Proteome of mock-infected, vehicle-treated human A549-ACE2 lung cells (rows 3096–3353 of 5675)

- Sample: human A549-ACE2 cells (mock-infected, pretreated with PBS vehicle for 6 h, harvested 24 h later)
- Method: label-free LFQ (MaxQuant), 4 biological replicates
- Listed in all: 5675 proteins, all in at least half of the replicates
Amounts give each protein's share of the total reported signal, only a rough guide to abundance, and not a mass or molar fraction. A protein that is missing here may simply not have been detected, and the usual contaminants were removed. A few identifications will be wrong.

Rank	Gene name	Protein id	Description	Amount (ppm)	Detected in
3096	LNPEP	Q9UIQ6	Leucyl-cystinyl aminopeptidase	38	4/4
3097	FKBP15	Q5T1M5	FK506-binding protein 15	38	4/4
3098	WDR74	Q6RFH5	WD repeat-containing protein 74	38	4/4
3099	TP53BP1	Q12888	TP53-binding protein 1	38	4/4
3100	ECE1	P42892	Endothelin-converting enzyme 1	38	4/4
3101	TMEM70	Q9BUB7	Transmembrane protein 70, mitochondrial	38	4/4
3102	NDUFB3	O43676	NADH dehydrogenase [ubiquinone] 1 beta subcomplex subunit 3	38	4/4
3103	NDUFV2	P19404	NADH dehydrogenase [ubiquinone] flavoprotein 2, mitochondrial	38	4/4
3104	PGM2	Q96G03	Phosphopentomutase	38	4/4
3105	RAB3GAP2	Q9H2M9	Rab3 GTPase-activating protein non-catalytic subunit	38	4/4
3106	NHLRC2	Q8NBF2	NHL repeat-containing protein 2	38	4/4
3107	WDR36	Q8NI36	WD repeat-containing protein 36	38	4/4
3108	KRR1	Q13601	KRR1 small subunit processome component homolog	38	4/4
3109	MSTO1	Q9BUK6	Protein misato homolog 1	38	4/4
3110	CDC123	O75794	Translation initiation factor eIF2 assembly protein	38	4/4
3111	CENPV	Q7Z7K6	Centromere protein V	38	4/4
3112	RRAS2	P62070	Ras-related protein R-Ras2	38	4/4
3113	ABCA3	Q99758	Phospholipid-transporting ATPase ABCA3	38	4/4
3114	CUL5	Q93034	Cullin-5	37	4/4
3115	TP53RK	Q96S44	EKC/KEOPS complex subunit TP53RK	37	4/4
3116	VCAN	P13611	Versican core protein	37	4/4
3117	EPS8	Q12929	Epidermal growth factor receptor kinase substrate 8	37	4/4
3118	EHD4	Q9H223	EH domain-containing protein 4	37	4/4
3119	ZFPL1	O95159	Zinc finger protein-like 1	37	4/4
3120	PSMG2	Q969U7	Proteasome assembly chaperone 2	37	4/4
3121	ARHGAP12	Q8IWW6	Rho GTPase-activating protein 12	37	4/4
3122	SEC24A	O95486	Protein transport protein Sec24A	37	4/4
3123	IFT27	Q9BW83	Intraflagellar transport protein 27 homolog	37	4/4
3124	L2HGDH	Q9H9P8	L-2-hydroxyglutarate dehydrogenase, mitochondrial	37	4/4
3125	ECD	O95905	Protein ecdysoneless homolog	37	4/4
3126	FGFR1	P11362	Fibroblast growth factor receptor 1	37	4/4
3127	PURA	Q00577	Transcriptional activator protein Pur-alpha	37	4/4
3128	SYVN1	Q86TM6	E3 ubiquitin-protein ligase synoviolin	37	4/4
3129	ASPSCR1	Q9BZE9	Tether containing UBX domain for GLUT4	37	4/4
3130	CCDC93	Q567U6	Coiled-coil domain-containing protein 93	37	4/4
3131	NDUFB4	O95168	NADH dehydrogenase [ubiquinone] 1 beta subcomplex subunit 4	37	3/4
3132	VPS33B	Q9H267	Vacuolar protein sorting-associated protein 33B	37	4/4
3133	COA7	Q96BR5	Cytochrome c oxidase assembly factor 7	37	4/4
3134	PDHX	O00330	Pyruvate dehydrogenase protein X component, mitochondrial	37	4/4
3135	XIAP	P98170	E3 ubiquitin-protein ligase XIAP	37	4/4
3136	ARHGEF10	O15013	Rho guanine nucleotide exchange factor 10	37	4/4
3137	KIF2A	O00139	Kinesin-like protein KIF2A	37	4/4
3138	POLE4	Q9NR33	DNA polymerase epsilon subunit 4	37	4/4
3139	GRIPAP1	Q4V328	GRIP1-associated protein 1	37	4/4
3140	GOLIM4	O00461	Golgi integral membrane protein 4	37	4/4
3141	STX12	Q86Y82	Syntaxin-12	37	4/4
3142	FAR1	Q8WVX9	Fatty acyl-CoA reductase 1	37	4/4
3143	ADPRS	Q9NX46	ADP-ribosylhydrolase ARH3	37	4/4
3144	MVK	Q03426	Mevalonate kinase	37	4/4
3145	MEAK7	Q6P9B6	MTOR-associated protein MEAK7	37	4/4
3146	WASHC3	Q9Y3C0	WASH complex subunit 3	37	4/4
3147	TCIRG1	Q13488	V-type proton ATPase 116 kDa subunit a 3	37	4/4
3148	NCOR2	Q9Y618	Nuclear receptor corepressor 2	37	4/4
3149	EEA1	Q15075	Early endosome antigen 1	37	4/4
3150	PUS1	Q9Y606	Pseudouridylate synthase 1 homolog	37	4/4
3151	KPNA6	O60684	Importin subunit alpha-7	37	4/4
3152	AGRN	O00468	Agrin	37	4/4
3153	MRPL43	Q8N983	Large ribosomal subunit protein mL43	37	4/4
3154	UBR5	O95071	E3 ubiquitin-protein ligase UBR5	37	4/4
3155	BICC1	Q9H694	Protein bicaudal C homolog 1	37	4/4
3156	CCDC43	Q96MW1	Coiled-coil domain-containing protein 43	37	4/4
3157	HDGFL3	Q9Y3E1	Hepatoma-derived growth factor-related protein 3	37	3/4
3158	NUP188	Q5SRE5	Nucleoporin NUP188	37	4/4
3159	MTCH1	Q9NZJ7	Mitochondrial carrier homolog 1	37	4/4
3160	MRPL1	Q9BYD6	Large ribosomal subunit protein uL1m	37	4/4
3161	RIF1	Q5UIP0	Telomere-associated protein RIF1	37	4/4
3162	MAZ	P56270	Myc-associated zinc finger protein	37	4/4
3163	HIKESHI	Q53FT3	Protein Hikeshi	37	4/4
3164	GJA1	P17302	Gap junction alpha-1 protein	37	4/4
3165	NUDT2	P50583	Bis(5'-nucleosyl)-tetraphosphatase [asymmetrical]	37	4/4
3166	GRAMD1A	Q96CP6	Protein Aster-A	37	4/4
3167	CCDC137	Q6PK04	Coiled-coil domain-containing protein 137	36	4/4
3168	LANCL2	Q9NS86	LanC-like protein 2	36	4/4
3169	AKAP13	Q12802	A-kinase anchor protein 13	36	4/4
3170	SYNM	O15061	Synemin	36	4/4
3171	COPRS	Q9NQ92	Coordinator of PRMT5 and differentiation stimulator	36	4/4
3172	PLCB3	Q01970	1-phosphatidylinositol 4,5-bisphosphate phosphodiesterase beta-3	36	4/4
3173	BOLA1	Q9Y3E2	BolA-like protein 1	36	4/4
3174	GALK2	Q01415	N-acetylgalactosamine kinase	36	4/4
3175	URB1	O60287	Nucleolar pre-ribosomal-associated protein 1	36	4/4
3176	SYNE2	Q8WXH0	Nesprin-2	36	4/4
3177	PUM1	Q14671	Pumilio homolog 1	36	4/4
3178	PPP1R9B	Q96SB3	Neurabin-2	36	4/4
3179	PPP4R1	Q8TF05	Serine/threonine-protein phosphatase 4 regulatory subunit 1	36	4/4
3180	DHRS4	Q9BTZ2	Dehydrogenase/reductase SDR family member 4	36	4/4
3181	PRRC2A	P48634	Protein PRRC2A	36	4/4
3182	DCUN1D1	Q96GG9	DCN1-like protein 1	36	4/4
3183	WDR33	Q9C0J8	pre-mRNA 3' end processing protein WDR33	36	4/4
3184	DNAJC5	Q9H3Z4	DnaJ homolog subfamily C member 5	36	4/4
3185	CHMP3	Q9Y3E7	Charged multivesicular body protein 3	36	4/4
3186	LSM14B	Q9BX40	Protein LSM14 homolog B	36	4/4
3187	MYO6	Q9UM54	Unconventional myosin-VI	36	4/4
3188	RBKS	Q9H477	Ribokinase	36	4/4
3189	OSMR	Q99650	Oncostatin-M-specific receptor subunit beta	36	4/4
3190	FAM3C	Q92520	Protein FAM3C	36	4/4
3191	GPN1	Q9HCN4	GPN-loop GTPase 1	36	4/4
3192	TIGAR	Q9NQ88	Fructose-2,6-bisphosphatase TIGAR	36	4/4
3193	COMMD10	Q9Y6G5	COMM domain-containing protein 10	36	4/4
3194	LRWD1	Q9UFC0	Leucine-rich repeat and WD repeat-containing protein 1	36	4/4
3195	DCTN6	O00399	Dynactin subunit 6	36	4/4
3196	MRPL10	Q7Z7H8	Large ribosomal subunit protein uL10m	36	4/4
3197	PTPN23	Q9H3S7	Tyrosine-protein phosphatase non-receptor type 23	36	4/4
3198	MAP7D1	Q3KQU3	MAP7 domain-containing protein 1	36	4/4
3199	BCAR1	P56945	Breast cancer anti-estrogen resistance protein 1	36	4/4
3200	OPTN	Q96CV9	Optineurin	36	4/4
3201	VMA21	Q3ZAQ7	Vacuolar ATPase assembly integral membrane protein VMA21	36	4/4
3202	NFKB1	P19838	Nuclear factor NF-kappa-B p105 subunit	36	4/4
3203	SENP3	Q9H4L4	Sentrin-specific protease 3	36	4/4
3204	OSBPL8	Q9BZF1	Oxysterol-binding protein-related protein 8	36	4/4
3205	CRIPT	Q9P021	Cysteine-rich PDZ-binding protein	36	4/4
3206	CRAT	P43155	Carnitine O-acetyltransferase	36	4/4
3207	CCNT1	O60563	Cyclin-T1	36	4/4
3208	MRPL57	Q9BQC6	Large ribosomal subunit protein mL63	36	2/4
3209	NBR1	Q14596	Next to BRCA1 gene 1 protein	36	4/4
3210	RBM15	Q96T37	RNA-binding protein 15	36	4/4
3211	SUPV3L1	Q8IYB8	ATP-dependent RNA helicase SUPV3L1, mitochondrial	35	4/4
3212	POLA2	Q14181	DNA polymerase alpha subunit B	35	4/4
3213	USP8	P40818	Ubiquitin carboxyl-terminal hydrolase 8	35	4/4
3214	NAA25	Q14CX7	N-alpha-acetyltransferase 25, NatB auxiliary subunit	35	4/4
3215	POLRMT	O00411	DNA-directed RNA polymerase, mitochondrial	35	4/4
3216	GOPC	Q9HD26	Golgi-associated PDZ and coiled-coil motif-containing protein	35	4/4
3217	GNL3L	Q9NVN8	Guanine nucleotide-binding protein-like 3-like protein	35	4/4
3218	SEPTIN6	Q14141	Septin-6	35	4/4
3219	ZNF428	Q96B54	Zinc finger protein 428	35	4/4
3220	SMARCA1	P28370	SWI/SNF-related matrix-associated actin-dependent regulator of chromatin subfamily A member 1	35	4/4
3221	UFL1	O94874	E3 UFM1-protein ligase 1	35	4/4
3222	ABT1	Q9ULW3	Activator of basal transcription 1	35	4/4
3223	NIF3L1	Q9GZT8	NIF3-like protein 1	35	4/4
3224	RPF1	Q9H9Y2	Ribosome production factor 1	35	4/4
3225	URM1	Q9BTM9	Ubiquitin-related modifier 1	35	4/4
3226	TXNDC15	Q96J42	Thioredoxin domain-containing protein 15	35	4/4
3227	GTF2B	Q00403	Transcription initiation factor IIB	35	4/4
3228	MRPL33	O75394	Large ribosomal subunit protein bL33m	35	3/4
3229	TAOK1	Q7L7X3	Serine/threonine-protein kinase TAO1	35	4/4
3230	NME3	Q13232	Nucleoside diphosphate kinase 3	35	4/4
3231	RHBDD2	Q6NTF9	Rhomboid domain-containing protein 2	35	4/4
3232	MRPS27	Q92552	Small ribosomal subunit protein mS27	35	4/4
3233	POTEE/POTEF/POTEI	Q6S8J3	POTE ankyrin domain family member E	35	2/4
3234	UBE4B	O95155	Ubiquitin conjugation factor E4 B	35	4/4
3235	MRPL17	Q9NRX2	Large ribosomal subunit protein bL17m	35	4/4
3236	AXL	P30530	Tyrosine-protein kinase receptor UFO	35	4/4
3237	RIDA	P52758	2-iminobutanoate/2-iminopropanoate deaminase	35	4/4
3238	SLC16A3	O15427	Monocarboxylate transporter 4	35	4/4
3239	TIMM8B	Q9Y5J9	Mitochondrial import inner membrane translocase subunit Tim8 B	35	4/4
3240	NELFA	Q9H3P2	Negative elongation factor A	35	4/4
3241	ITGA2	P17301	Integrin alpha-2	35	4/4
3242	ISOC2	Q96AB3	Isochorismatase domain-containing protein 2	35	4/4
3243	SKIC2	Q15477	Superkiller complex protein 2	35	4/4
3244	ATP6AP1	Q15904	V-type proton ATPase subunit S1	35	4/4
3245	PIGK	Q92643	GPI-anchor transamidase	35	4/4
3246	ABCC3	O15438	ATP-binding cassette sub-family C member 3	35	4/4
3247	GTPBP10	A4D1E9	GTP-binding protein 10	35	4/4
3248	LARP7	Q4G0J3	La-related protein 7	35	4/4
3249	ALG2	Q9H553	Alpha-1,3/1,6-mannosyltransferase ALG2	35	4/4
3250	PAPOLA	P51003	Poly(A) polymerase alpha	35	4/4
3251	USP15	Q9Y4E8	Ubiquitin carboxyl-terminal hydrolase 15	35	4/4
3252	DRG2	P55039	Developmentally-regulated GTP-binding protein 2	35	4/4
3253	SLC38A1	Q9H2H9	Sodium-coupled neutral amino acid symporter 1	35	4/4
3254	LSM6	P62312	U6 snRNA-associated Sm-like protein LSm6	35	4/4
3255	CMIP	Q8IY22	C-Maf-inducing protein	35	4/4
3256	REEP3	Q6NUK4	Receptor expression-enhancing protein 3	35	4/4
3257	SMPD4	Q9NXE4	Sphingomyelin phosphodiesterase 4	35	4/4
3258	NUDCD3	Q8IVD9	NudC domain-containing protein 3	35	4/4
3259	STAU2	Q9NUL3	Double-stranded RNA-binding protein Staufen homolog 2	35	4/4
3260	TATDN1	Q6P1N9	Deoxyribonuclease TATDN1	35	4/4
3261	TSEN34	Q9BSV6	tRNA-splicing endonuclease subunit Sen34	35	4/4
3262	NLE1	Q9NVX2	Notchless protein homolog 1	35	4/4
3263	EXOSC8	Q96B26	Exosome complex component RRP43	35	4/4
3264	WDR6	Q9NNW5	tRNA (34-2'-O)-methyltransferase regulator WDR6	35	4/4
3265	MRI1	Q9BV20	Methylthioribose-1-phosphate isomerase	35	4/4
3266	CREB1	P16220	Cyclic AMP-responsive element-binding protein 1	35	4/4
3267	SCRN2	Q96FV2	Secernin-2	35	4/4
3268	SLC25A12	O75746	Electrogenic aspartate/glutamate antiporter SLC25A12, mitochondrial	35	4/4
3269	NARS2	Q96I59	Asparaginyl-tRNA synthetase	34	4/4
3270	CDK2	P24941	Cyclin-dependent kinase 2	34	4/4
3271	DNAJC13	O75165	DnaJ homolog subfamily C member 13	34	4/4
3272	METTL3	Q86U44	N(6)-adenosine-methyltransferase catalytic subunit METTL3	34	4/4
3273	CBX8	Q9HC52	Chromobox protein homolog 8	34	4/4
3274	WDFY1	Q8IWB7	WD repeat and FYVE domain-containing protein 1	34	4/4
3275	WASH2P/WASH3P/WASHC1	Q6VEQ5	WAS protein family homolog 2	34	4/4
3276	TOM1	O60784	Target of Myb1 membrane trafficking protein	34	4/4
3277	ITM2C	Q9NQX7	Integral membrane protein 2C	34	4/4
3278	ABCG2	Q9UNQ0	Broad substrate specificity ATP-binding cassette transporter ABCG2	34	4/4
3279	RPIA	P49247	Ribose-5-phosphate isomerase	34	4/4
3280	COMMD1	Q8N668	COMM domain-containing protein 1	34	4/4
3281	LMAN2L	Q9H0V9	VIP36-like protein	34	4/4
3282	TSKU	Q8WUA8	Tsukushi	34	4/4
3283	URI1	O94763	Unconventional prefoldin RPB5 interactor 1	34	4/4
3284	POLR1B	Q9H9Y6	DNA-directed RNA polymerase I subunit RPA2	34	4/4
3285	IER3IP1	Q9Y5U9	Immediate early response 3-interacting protein 1	34	3/4
3286	FANCI	Q9NVI1	Fanconi anemia group I protein	34	4/4
3287	EXOC7	Q9UPT5	Exocyst complex component 7	34	4/4
3288	CTPS2	Q9NRF8	CTP synthase 2	34	4/4
3289	TBK1	Q9UHD2	Serine/threonine-protein kinase TBK1	34	4/4
3290	ADGRG1	Q9Y653	Adhesion G-protein coupled receptor G1	34	4/4
3291	LARP4B	Q92615	La-related protein 4B	34	4/4
3292	CBFB	Q13951	Core-binding factor subunit beta	34	4/4
3293	BAD	Q92934	Bcl2-associated agonist of cell death	34	4/4
3294	ERCC6L	Q2NKX8	DNA excision repair protein ERCC-6-like	34	4/4
3295	TIMELESS	Q9UNS1	Protein timeless homolog	34	4/4
3296	RNASEH2B	Q5TBB1	Ribonuclease H2 subunit B	34	4/4
3297	TMEM160	Q9NX00	Transmembrane protein 160	34	4/4
3298	TOR1B	O14657	Torsin-1B	34	4/4
3299	SKIC3	Q6PGP7	Superkiller complex protein 3	34	4/4
3300	CRLF3	Q8IUI8	Cytokine receptor-like factor 3	34	4/4
3301	ZMYND8	Q9ULU4	MYND-type zinc finger-containing chromatin reader ZMYND8	34	4/4
3302	TTC27	Q6P3X3	Tetratricopeptide repeat protein 27	34	4/4
3303	G6PC3	Q9BUM1	Glucose-6-phosphatase 3	34	3/4
3304	AAAS	Q9NRG9	Aladin	34	4/4
3305	NT5C3A	Q9H0P0	Cytosolic 5'-nucleotidase 3A	34	4/4
3306	KIF13B	Q9NQT8	Kinesin-like protein KIF13B	34	4/4
3307	CDC26	Q8NHZ8	Anaphase-promoting complex subunit CDC26	34	4/4
3308	YBEY	P58557	Endoribonuclease YbeY	34	4/4
3309	RETSAT	Q6NUM9	All-trans-retinol 13,14-reductase	34	4/4
3310	EIF2B4	Q9UI10	Translation initiation factor eIF2B subunit delta	34	4/4
3311	UBP1	Q9NZI7	Upstream-binding protein 1	34	4/4
3312	ARID1A	O14497	AT-rich interactive domain-containing protein 1A	34	4/4
3313	MOB4	Q9Y3A3	MOB-like protein phocein	34	4/4
3314	ISY1	Q9ULR0	Pre-mRNA-splicing factor ISY1 homolog	34	4/4
3315	TMED1	Q13445	Transmembrane emp24 domain-containing protein 1	34	4/4
3316	SMG9	Q9H0W8	Nonsense-mediated mRNA decay factor SMG9	34	4/4
3317	ERI3	O43414	ERI1 exoribonuclease 3	34	4/4
3318	APPL1	Q9UKG1	DCC-interacting protein 13-alpha	34	4/4
3319	BNIP3L	O60238	BCL2/adenovirus E1B 19 kDa protein-interacting protein 3-like	34	4/4
3320	MDN1	Q9NU22	Midasin	34	4/4
3321	UNG	P13051	Uracil-DNA glycosylase	34	4/4
3322	NHERF2	Q15599	Na(+)/H(+) exchange regulatory cofactor NHE-RF2	34	4/4
3323	RHOF	Q9HBH0	Rho-related GTP-binding protein RhoF	34	4/4
3324	SDF2	Q99470	Stromal cell-derived factor 2	34	4/4
3325	FKBP5	Q13451	Peptidyl-prolyl cis-trans isomerase FKBP5	34	4/4
3326	CUL4A	Q13619	Cullin-4A	34	4/4
3327	ZNF512	Q96ME7	Zinc finger protein 512	33	4/4
3328	ATRN	O75882	Attractin	33	4/4
3329	PPAN	Q9NQ55	Suppressor of SWI4 1 homolog	33	4/4
3330	IFT25	Q9Y547	Intraflagellar transport protein 25 homolog	33	4/4
3331	OGFOD1	Q8N543	Prolyl 3-hydroxylase OGFOD1	33	4/4
3332	EPS15L1	Q9UBC2	Epidermal growth factor receptor substrate 15-like 1	33	4/4
3333	ABCC11	Q96J66	ATP-binding cassette sub-family C member 11	33	4/4
3334	SFT2D3	Q587I9	Vesicle transport protein SFT2C	33	4/4
3335	PATL1	Q86TB9	Protein PAT1 homolog 1	33	4/4
3336	GHITM	Q9H3K2	Growth hormone-inducible transmembrane protein	33	4/4
3337	ATG16L1	Q676U5	Autophagy-related protein 16-1	33	4/4
3338	PIK3R4	Q99570	Phosphoinositide 3-kinase regulatory subunit 4	33	4/4
3339	SLC25A4	P12235	ADP/ATP translocase 1	33	4/4
3340	VPS33A	Q96AX1	Vacuolar protein sorting-associated protein 33A	33	4/4
3341	RMDN3	Q96TC7	Regulator of microtubule dynamics protein 3	33	4/4
3342	FIP1L1	Q6UN15	Pre-mRNA 3'-end-processing factor FIP1	33	4/4
3343	PGGT1B	P53609	Geranylgeranyl transferase type-1 subunit beta	33	4/4
3344	SLC35E1	Q96K37	Solute carrier family 35 member E1	33	3/4
3345	VPS53	Q5VIR6	Vacuolar protein sorting-associated protein 53 homolog	33	4/4
3346	AAMDC	Q9H7C9	Mth938 domain-containing protein	33	4/4
3347	C11orf98	E9PRG8	Uncharacterized protein C11orf98	33	4/4
3348	PPWD1	Q96BP3	Peptidylprolyl isomerase domain and WD repeat-containing protein 1	33	4/4
3349	MPHOSPH8	Q99549	M-phase phosphoprotein 8	33	4/4
3350	UBE2E1	P51965	Ubiquitin-conjugating enzyme E2 E1	33	4/4
3351	RICTOR	Q6R327	Rapamycin-insensitive companion of mTOR	33	4/4
3352	TMEM164	Q5U3C3	Transmembrane protein 164	33	3/4
3353	DIP2B	Q9P265	Disco-interacting protein 2 homolog B	33	4/4